valS (Valine--tRNA ligase) in Bacteroides thetaiotaomicron

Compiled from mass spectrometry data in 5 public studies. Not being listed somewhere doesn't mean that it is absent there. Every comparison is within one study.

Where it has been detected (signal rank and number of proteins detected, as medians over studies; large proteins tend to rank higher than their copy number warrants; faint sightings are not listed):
- cultured cells [#460 of 1900 (4 studies, 310 to 560)]
- cultured cells (Bacteroides thetaiotaomicron with Agathobacter rectalis) [#610 of 2000 (1 study)]

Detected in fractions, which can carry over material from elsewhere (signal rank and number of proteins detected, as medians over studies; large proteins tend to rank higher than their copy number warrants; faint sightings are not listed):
- cultured cells, membranes [#790 of 3200 (1 study)]